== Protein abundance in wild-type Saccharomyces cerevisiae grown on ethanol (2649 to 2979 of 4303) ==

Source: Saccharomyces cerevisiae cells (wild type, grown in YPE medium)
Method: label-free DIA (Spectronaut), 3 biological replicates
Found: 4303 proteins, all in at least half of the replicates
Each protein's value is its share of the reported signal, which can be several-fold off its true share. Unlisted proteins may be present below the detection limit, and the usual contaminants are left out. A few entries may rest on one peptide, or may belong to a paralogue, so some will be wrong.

HRD3 – ERAD-associated E3 ubiquitin-protein ligase component HRD3  21 ppm
UPF3 – Nonsense-mediated mRNA decay protein 3  21 ppm
AFG2 – ATPase family gene 2 protein  21 ppm
PIB1 – E3 ubiquitin-protein ligase PIB1  21 ppm
CDC1 – Cell division control protein 1  21 ppm
THI6 – Thiamine biosynthetic bifunctional enzyme  21 ppm
KTI12 – Protein KTI12  21 ppm
APJ1 – J domain-containing protein APJ1  21 ppm
INP54 – Phosphatidylinositol 4,5-bisphosphate 5-phosphatase INP54  21 ppm
MED8 – Mediator of RNA polymerase II transcription subunit 8  21 ppm
APM3 – AP-3 complex subunit mu  21 ppm
SWD2 – COMPASS component SWD2  21 ppm
CSR2 – Transcription factor CSR2  21 ppm
GRS2 – Glycine--tRNA ligase 2  21 ppm
MMS2 – Ubiquitin-conjugating enzyme variant MMS2  21 ppm
ALG1 – Chitobiosyldiphosphodolichol beta-mannosyltransferase  21 ppm
AVL9 – Late secretory pathway protein AVL9  21 ppm
MIX23 – Mitochondrial intermembrane space cysteine motif-containing protein MIX23  21 ppm
RAV2 – Regulator of V-ATPase in vacuolar membrane protein 2  21 ppm
ABZ2 – Aminodeoxychorismate lyase  21 ppm
MMS22 – E3 ubiquitin-protein ligase substrate receptor MMS22  21 ppm
LDO16 – Lipid droplet organization protein LDO16  21 ppm
OXA1 – Mitochondrial inner membrane protein OXA1  21 ppm
ACF4 – Assembly-complementing factor 4  21 ppm
YCK3 – Casein kinase I homolog 3  21 ppm
YJR149W – Putative nitronate monooxygenase  21 ppm
TRL1 – tRNA ligase  21 ppm
MIX14 – Mitochondrial intermembrane space cysteine motif-containing protein MIX14  21 ppm
AVT7 – Vacuolar amino acid transporter 7  21 ppm
SED5 – Integral membrane protein SED5  21 ppm
SWI1 – SWI/SNF chromatin-remodeling complex subunit SWI1  21 ppm
FTH1 – Iron transporter FTH1  21 ppm
MSN5 – Protein MSN5  21 ppm
YBP1 – YAP1-binding protein 1  21 ppm
BNI4 – Protein BNI4  21 ppm
HEH2 – Inner nuclear membrane protein HEH2  21 ppm
MHF2 – Inner kinetochore subunit MHF2  21 ppm
MSD1 – Aspartate--tRNA ligase, mitochondrial  20 ppm
MET3 – Sulfate adenylyltransferase  20 ppm
ARG5,6 – Protein ARG5,6, mitochondrial  20 ppm
IKI1 – Elongator complex protein 5  20 ppm
BPT1 – Bile pigment transporter 1  20 ppm
SEC8 – Exocyst complex component SEC8  20 ppm
POL31 – DNA polymerase delta small subunit  20 ppm
DEP1 – Transcriptional regulatory protein DEP1  20 ppm
IES5 – Ino eighty subunit 5  20 ppm
TRM10 – tRNA (guanine(9)-N1)-methyltransferase  20 ppm
YJR098C – Uncharacterized protein YJR098C  20 ppm
PAL1 – Protein PAL1  20 ppm
RMD1 – Sporulation protein RMD1  20 ppm
RUB1 – NEDD8-like protein RUB1  20 ppm
POL2 – DNA polymerase epsilon catalytic subunit A  20 ppm
RQC1 – Ribosome quality control complex subunit 1  20 ppm
YUH1 – Ubiquitin carboxyl-terminal hydrolase YUH1  20 ppm
YDR476C – Uncharacterized protein YDR476C  20 ppm
CDC24 – Cell division control protein 24  20 ppm
IDS2 – IME2-dependent-signaling protein  20 ppm
MDE1 – Methylthioribulose-1-phosphate dehydratase  20 ppm
ENA2 – Sodium/potassium exporting P-type ATPase 2  20 ppm
KNS1 – Dual specificity protein kinase KNS1  20 ppm
RRP7 – Ribosomal RNA-processing protein 7  20 ppm
PPT2 – Mitochondrial holo-[acyl-carrier-protein] synthase  20 ppm
URK1 – Uridine kinase  20 ppm
SPE4 – Spermine synthase SPE4  20 ppm
MZM1 – Mitochondrial zinc maintenance protein 1, mitochondrial  20 ppm
AST1 – Protein AST1  20 ppm
ILM1 – Protein ILM1  20 ppm
MSB3 – GTPase-activating protein GYP3  20 ppm
IOC3 – ISWI one complex protein 3  20 ppm
AIM23 – Altered inheritance of mitochondria protein 23, mitochondrial  20 ppm
BUD3 – Bud site selection protein 3  20 ppm
PET117 – Protein PET117, mitochondrial  20 ppm
BUD32 – EKC/KEOPS complex subunit BUD32  20 ppm
SPC110 – Spindle pole body component 110  20 ppm
NAT3 – N-terminal acetyltransferase B complex catalytic subunit NAT3  20 ppm
YGL082W – Uncharacterized protein YGL082W  20 ppm
FUB1 – Silencing boundary-establishment protein FUB1  20 ppm
MPC1 – Mitochondrial pyruvate carrier 1  20 ppm
EXO84 – Exocyst complex component EXO84  20 ppm
APL3 – AP-2 complex subunit alpha  20 ppm
MRPS16 – Small ribosomal subunit protein bS16m  20 ppm
RPC11 – DNA-directed RNA polymerase III subunit RPC10  20 ppm
NCS2 – Cytoplasmic tRNA 2-thiolation protein 2  20 ppm
MBP1 – Transcription factor MBP1  20 ppm
RRP36 – rRNA biogenesis protein RRP36  20 ppm
POP5 – Ribonuclease P/MRP protein subunit POP5  20 ppm
UBP10 – Ubiquitin carboxyl-terminal hydrolase 10  20 ppm
PTC1 – Protein phosphatase 2C homolog 1  20 ppm
LAM5 – Membrane-anchored lipid-binding protein LAM5  19 ppm
IMP2' – Sugar utilization regulatory protein IMP2  19 ppm
SIW14 – Inositol diphosphatase SIW14  19 ppm
YIP5 – Protein YIP5  19 ppm
NSE5 – Non-structural maintenance of chromosome element 5  19 ppm
ROX3 – Mediator of RNA polymerase II transcription subunit 19  19 ppm
SCW11 – Probable family 17 glucosidase SCW11  19 ppm
SCW10 – Probable family 17 glucosidase SCW10  19 ppm
SUM1 – Suppressor of mar1-1 protein  19 ppm
REI1 – Cytoplasmic 60S subunit biogenesis factor REI1  19 ppm
SFB2 – SED5-binding protein 2  19 ppm
LAG2 – Cullin-associated NEDD8-dissociated protein 1 homolog  19 ppm
SPC24 – Kinetochore protein SPC24  19 ppm
ISA2 – Iron-sulfur assembly protein 2  19 ppm
MFT1 – THO complex subunit MFT1  19 ppm
SMD3 – Small nuclear ribonucleoprotein Sm D3  19 ppm
XDJ1 – DnaJ protein homolog XDJ1  19 ppm
MEP1 – Ammonium transporter MEP1  19 ppm
PRM8 – Pheromone-regulated membrane protein 8  19 ppm
FCP1 – RNA polymerase II subunit A C-terminal domain phosphatase  19 ppm
FYV7 – rRNA-processing protein FYV7  19 ppm
SMY1 – Kinesin-related protein SMY1  19 ppm
CCC2 – Copper-transporting ATPase  19 ppm
ISC1 – Inositol phosphosphingolipids phospholipase C  19 ppm
AIM14 – Probable metalloreductase AIM14  19 ppm
POL12 – DNA polymerase alpha subunit B  19 ppm
NUP84 – Nucleoporin NUP84  19 ppm
RPC25 – DNA-directed RNA polymerase III subunit RPC8  19 ppm
HSH155 – U2 snRNP component HSH155  19 ppm
STT4 – Phosphatidylinositol 4-kinase STT4  19 ppm
RTT106 – Histone chaperone RTT106  19 ppm
BOL3 – BolA-like protein 3  19 ppm
FMP25 – Protein FMP25, mitochondrial  19 ppm
TAH11 – Cell division cycle protein CDT1  19 ppm
INM2 – Inositol monophosphatase 2  19 ppm
PEX22 – Peroxisome assembly protein 22  19 ppm
SIM1 – Probable secreted beta-glucosidase SIM1  19 ppm
NPY1 – NAD-capped RNA hydrolase NPY1  19 ppm
DAD3 – DASH complex subunit DAD3  19 ppm
CFT2 – Cleavage factor two protein 2  19 ppm
MRPL27 – Large ribosomal subunit protein mL41  19 ppm
ALF1 – Tubulin-specific chaperone B  19 ppm
RAD33 – DNA repair protein RAD33  19 ppm
SPT7 – SAGA complex subunit SPT7  19 ppm
NUT1 – Mediator of RNA polymerase II transcription subunit 5  19 ppm
SCT1 – Glycerol-3-phosphate O-acyltransferase 1  18 ppm
MEF2 – Ribosome-releasing factor 2, mitochondrial  18 ppm
PEA2 – Protein PEA2  18 ppm
PSH1 – RING finger protein PSH1  18 ppm
SRO7 – Lethal(2) giant larvae protein homolog SRO7  18 ppm
LTP1 – Low molecular weight phosphotyrosine protein phosphatase  18 ppm
PTC4 – Protein phosphatase 2C homolog 4  18 ppm
ANR2 – Uncharacterized protein ANR2  18 ppm
MSI1 – Histone-binding protein MSI1  18 ppm
FLC3 – Putative flavin carrier protein 3  18 ppm
KAR3 – Kinesin-like protein KAR3  18 ppm
NRP1 – Putative RNA-binding protein involved in heterochromatin assembly  18 ppm
PER33 – Pore and endoplasmic reticulum protein of 33 kDa  18 ppm
TRM732 – tRNA (32-2'-O)-methyltransferase regulator TRM732  18 ppm
ADD37 – Alpha1-proteinase inhibitor-degradation deficient protein 37  18 ppm
BUD23 – 18S rRNA (guanine(1575)-N(7))-methyltransferase  18 ppm
MDM10 – Mitochondrial distribution and morphology protein 10  18 ppm
BTS1 – Geranylgeranyl pyrophosphate synthase BTS1  18 ppm
CTR86 – Ataxin-10 homolog  18 ppm
PPZ2 – Serine/threonine-protein phosphatase PP-Z2  18 ppm
SAM35 – Sorting assembly machinery 35 kDa subunit  18 ppm
MUD1 – U1 small nuclear ribonucleoprotein A  18 ppm
RUD3 – GRIP domain-containing protein RUD3  18 ppm
GNT1 – Glucose N-acetyltransferase 1  18 ppm
HAT1 – Histone acetyltransferase type B catalytic subunit  18 ppm
PXR1 – Protein PXR1  18 ppm
NNT1 – Protein N-terminal and lysine N-methyltransferase EFM7  18 ppm
SEN34 – tRNA-splicing endonuclease subunit SEN34  18 ppm
SYF2 – Pre-mRNA-splicing factor SYF2  18 ppm
YSF3 – RDS3 complex subunit 10  18 ppm
RKR1 – E3 ubiquitin-protein ligase listerin  18 ppm
MRPL32 – Large ribosomal subunit protein bL32m  18 ppm
TIP20 – Protein transport protein TIP20  18 ppm
BUD20 – Bud site selection protein 20  18 ppm
RPC17 – DNA-directed RNA polymerase III subunit RPC9  18 ppm
PKH2 – Serine/threonine-protein kinase PKH2  18 ppm
HSU1 – Homocysteine/cysteine synthase  18 ppm
BCD1 – Box C/D snoRNA protein 1  18 ppm
ZRT3 – Zinc-regulated transporter 3  18 ppm
IMP2 – Mitochondrial inner membrane protease subunit 2  18 ppm
ERD2 – ER lumen protein-retaining receptor  18 ppm
LOA1 – Lysophosphatidic acid:oleoyl-CoA acyltransferase 1  18 ppm
YPT10 – GTP-binding protein YPT10  18 ppm
THP2 – THO complex subunit THP2  18 ppm
VPS53 – Vacuolar protein sorting-associated protein 53  18 ppm
MRPL16 – Large ribosomal subunit protein uL16m  18 ppm
FMP42 – Protein FMP42  18 ppm
ARA2 – D-arabinose 1-dehydrogenase  18 ppm
IRC22 – Increased recombination centers protein 22  18 ppm
UBP13 – Ubiquitin carboxyl-terminal hydrolase 13  18 ppm
JAC1 – J-type co-chaperone JAC1, mitochondrial  18 ppm
SAM37 – Sorting assembly machinery 37 kDa subunit  18 ppm
YPR114W – Uncharacterized TLC domain-containing protein YPR114W  18 ppm
SRB5 – Mediator of RNA polymerase II transcription subunit 18  18 ppm
IES2 – Ino eighty subunit 2  18 ppm
RPN14 – 26S proteasome regulatory subunit RPN14  18 ppm
YPL245W – Uncharacterized protein YPL245W  18 ppm
OSH3 – Oxysterol-binding protein homolog 3  18 ppm
IOC2 – ISWI one complex protein 2  18 ppm
GCN5 – Histone acetyltransferase GCN5  18 ppm
NCR1 – NPC intracellular sterol transporter 1-related protein 1  18 ppm
GPM3 – Phosphoglycerate mutase 3  18 ppm
HDA2 – HDA1 complex subunit 2  18 ppm
MST1 – Threonine--tRNA ligase, mitochondrial  18 ppm
GRX6 – Monothiol glutaredoxin-6  18 ppm
SMX3 – Small nuclear ribonucleoprotein F  18 ppm
CDD1 – Cytidine deaminase  18 ppm
GRC3 – Polynucleotide 5'-hydroxyl-kinase GRC3  18 ppm
EGH1 – Ergosteryl-beta-glucosidase  18 ppm
FHL1 – Pre-rRNA-processing protein FHL1  18 ppm
PMT3 – Dolichyl-phosphate-mannose--protein mannosyltransferase 3  18 ppm
TAF4 – Transcription initiation factor TFIID subunit 4  17 ppm
YHR033W – Uncharacterized protein YHR033W  17 ppm
TFC4 – Transcription factor tau 131 kDa subunit  17 ppm
YKL018C-A – Uncharacterized protein YKL018C-A  17 ppm
YOS1 – Protein transport protein YOS1  17 ppm
MCM7 – DNA replication licensing factor MCM7  17 ppm
RNT1 – Ribonuclease 3  17 ppm
NAM2 – Leucine--tRNA ligase, mitochondrial  17 ppm
CLD1 – Cardiolipin-specific deacylase 1, mitochondrial  17 ppm
RGC1 – Regulator of the glycerol channel 1  17 ppm
HRQ1 – ATP-dependent helicase HRQ1  17 ppm
MCX1 – ATP-dependent clpX-like chaperone, mitochondrial  17 ppm
PDE1 – 3',5'-cyclic-nucleotide phosphodiesterase 1  17 ppm
HSK3 – DASH complex subunit HSK3  17 ppm
SWP82 – SWI/SNF global transcription activator complex subunit SWP82  17 ppm
GPR1 – G protein-coupled receptor GPR1  17 ppm
SNU71 – U1 small nuclear ribonucleoprotein component SNU71  17 ppm
PHO4 – Phosphate system positive regulatory protein PHO4  17 ppm
BCS1 – Mitochondrial chaperone BCS1  17 ppm
COX19 – Cytochrome c oxidase assembly protein COX19  17 ppm
BET4 – Geranylgeranyl transferase type-2 subunit alpha  17 ppm
GAT1 – Transcriptional regulatory protein GAT1  17 ppm
POA1 – ADP-ribose 1''-phosphate phosphatase  17 ppm
GEA1 – ARF guanine-nucleotide exchange factor 1  17 ppm
YJU2 – Splicing factor YJU2  17 ppm
SIR2 – NAD-dependent histone deacetylase SIR2  17 ppm
YGR021W – Probable transcriptional regulatory protein HAH1  17 ppm
RXT2 – Transcriptional regulatory protein RXT2  17 ppm
PUF2 – mRNA-binding protein PUF2  17 ppm
ARL3 – ADP-ribosylation factor-like protein 3  17 ppm
ANT1 – Peroxisomal adenine nucleotide transporter 1  17 ppm
PMU1 – Probable phosphoglycerate mutase PMU1  17 ppm
IXR1 – Intrastrand cross-link recognition protein  17 ppm
TRI1 – Protein TRI1  17 ppm
GAC1 – Serine/threonine-protein phosphatase 1 regulatory subunit GAC1  17 ppm
SMC4 – Structural maintenance of chromosomes protein 4  17 ppm
PIS1 – CDP-diacylglycerol--inositol 3-phosphatidyltransferase  17 ppm
TAF10 – SAGA complex/transcription factor TFIID complex subunit TAF10  17 ppm
ATF2 – Alcohol O-acetyltransferase 2  17 ppm
SET5 – Histone-lysine N-methyltransferase SET5  17 ppm
SRB7 – Mediator of RNA polymerase II transcription subunit 21  17 ppm
POP2 – Poly(A) ribonuclease POP2  17 ppm
SLK19 – Kinetochore protein SLK19  17 ppm
GPI12 – N-acetylglucosaminyl-phosphatidylinositol de-N-acetylase  17 ppm
CYC7 – Cytochrome c isoform 2  17 ppm
YAP1802 – Clathrin coat assembly protein AP180B  17 ppm
DGK1 – CTP-dependent diacylglycerol kinase 1  17 ppm
BUD14 – Bud site selection protein 14  17 ppm
TAO3 – Cell morphogenesis protein PAG1  17 ppm
PAH1 – Phosphatidic acid phosphohydrolase 1  17 ppm
SKY1 – Serine/threonine-protein kinase SKY1  17 ppm
IRR1 – Cohesin subunit SCC3  17 ppm
IWR1 – RNA polymerase II nuclear localization protein IWR1  17 ppm
FLC2 – Flavin carrier protein 2  17 ppm
GCN2 – eIF-2-alpha kinase GCN2  17 ppm
YHR202W – Uncharacterized protein YHR202W  17 ppm
PEX3 – Peroxisomal biogenesis factor 3  17 ppm
SNT1 – Probable DNA-binding protein SNT1  17 ppm
MET18 – DNA repair/transcription protein MET18/MMS19  17 ppm
SDC1 – COMPASS component SDC1  17 ppm
VIR1 – Protein virilizer  17 ppm
SOK1 – Protein SOK1  17 ppm
COX11 – Cytochrome c oxidase assembly protein COX11, mitochondrial  17 ppm
SPT4 – Transcription elongation factor SPT4  17 ppm
VPS54 – Vacuolar protein sorting-associated protein 54  17 ppm
PET112 – Glutamyl-tRNA(Gln) amidotransferase subunit B, mitochondrial  17 ppm
YFR045W – Uncharacterized mitochondrial carrier YFR045W  17 ppm
RFT1 – Man(5)GlcNAc(2)-PP-dolichol translocation protein RFT1  17 ppm
KEI1 – Inositol phosphorylceramide synthase regulatory subunit KEI1  17 ppm
ALT2 – Inactive alanine aminotransferase  17 ppm
YBR241C – Probable metabolite transport protein YBR241C  17 ppm
PAN2 – PAN2-PAN3 deadenylation complex catalytic subunit PAN2  17 ppm
CLF1 – Pre-mRNA-splicing factor CLF1  17 ppm
DSL1 – Protein transport protein DSL1  16 ppm
OST5 – Dolichyl-diphosphooligosaccharide--protein glycosyltransferase subunit OST5  16 ppm
DSS4 – Protein DSS4  16 ppm
ERG29 – Ergosterol biosynthesis protein 29  16 ppm
TUB4 – Tubulin gamma chain  16 ppm
MDS3 – Negative regulator of sporulation MDS3  16 ppm
PAP2 – Poly(A) RNA polymerase protein 2  16 ppm
CSA1 – CDC5 pindle pole body anchor protein 1  16 ppm
VHS3 – Phosphopantothenoylcysteine decarboxylase subunit VHS3  16 ppm
TUL1 – Transmembrane E3 ubiquitin-protein ligase 1  16 ppm
SAP185 – SIT4-associating protein SAP185  16 ppm
DFM1 – DER1-like family member protein 1  16 ppm
BAP2 – Leu/Val/Ile amino-acid permease  16 ppm
PPE1 – Protein phosphatase methylesterase 1  16 ppm
SEC2 – Rab guanine nucleotide exchange factor SEC2  16 ppm
MRX9 – MIOREX complex component 9  16 ppm
UBP12 – Ubiquitin carboxyl-terminal hydrolase 12  16 ppm
VTC5 – Vacuole transporter chaperone complex subunit 5  16 ppm
RRP42 – Exosome complex component RRP42  16 ppm
HOT13 – Helper of Tim protein 13  16 ppm
PTP1 – Tyrosine-protein phosphatase 1  16 ppm
YPK9 – Vacuolar cation-transporting ATPase YPK9  16 ppm
SNF5 – SWI/SNF chromatin-remodeling complex subunit SNF5  16 ppm
SEC22 – Protein transport protein SEC22  16 ppm
SNU23 – 23 kDa U4/U6.U5 small nuclear ribonucleoprotein component  16 ppm
YGL185C – Putative 2-hydroxyacid dehydrogenase YGL185C  16 ppm
YGR126W – Uncharacterized protein YGR126W  16 ppm
PRP28 – Pre-mRNA-splicing ATP-dependent RNA helicase PRP28  16 ppm
HRT3 – F-box protein HRT3  16 ppm
NPR1 – Nitrogen permease reactivator protein  16 ppm
ATG23 – Autophagy-related protein 23  16 ppm
PDP3 – NuA3 HAT complex component PDP3  16 ppm
PDR1 – Transcription factor PDR1  16 ppm
YSC83 – UPF0744 protein YSC83  16 ppm
NST1 – Stress response protein NST1  16 ppm
DNF2 – Phospholipid-transporting ATPase DNF2  16 ppm
ATH1 – Periplasmic acid trehalase ATH1  16 ppm
SPC42 – Spindle pole body component SPC42  16 ppm
VTA1 – Vacuolar protein sorting-associated protein VTA1  16 ppm
SEC11 – Signal peptidase complex catalytic subunit SEC11  16 ppm
YCR023C – Major facilitator superfamily domain-containing protein YCR023C  16 ppm
DIA4 – Serine--tRNA ligase, mitochondrial  16 ppm
RGD2 – Rho-GTPase-activating protein RGD2  16 ppm
NTA1 – Protein N-terminal amidase  16 ppm
RCM1 – 25S rRNA (cytosine(2278)-C(5))-methyltransferase  16 ppm
EXG2 – Glucan 1,3-beta-glucosidase 2  16 ppm
BET2 – Geranylgeranyl transferase type-2 subunit beta  16 ppm
MRPL31 – Large ribosomal subunit protein mL60  16 ppm
HPM1 – Histidine protein methyltransferase 1  16 ppm
ABZ1 – Aminodeoxychorismate synthase  16 ppm
RNA14 – mRNA 3'-end-processing protein RNA14  16 ppm
SRB4 – Mediator of RNA polymerase II transcription subunit 17  16 ppm
NMA1 – Nicotinamide/nicotinic acid mononucleotide adenylyltransferase 1  16 ppm
SEC39 – Protein transport protein SEC39  16 ppm